Tetratricopeptide repeat protein 19 homolog, mitochondrial (Ttc19), Drosophila melanogaster [Q8SYD0]

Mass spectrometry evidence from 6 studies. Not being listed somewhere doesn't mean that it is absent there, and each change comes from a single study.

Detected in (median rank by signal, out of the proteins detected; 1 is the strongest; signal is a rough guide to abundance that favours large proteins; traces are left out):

flight muscle | #1100 of 2200 (1 study)
whole body | #2200 of 4900 (2 studies, 2000 to 2400)
prepupa | #4000 of 6900 (1 study)

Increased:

P. entomophila infection (6 h) vs uninfected, in dissected guts of adult male Drosophila melanogaster: 1.5x (n=5)
Virilizer knockdown vs lacZ control knockdown, in Drosophila S2R+ cells: 2x (n=4)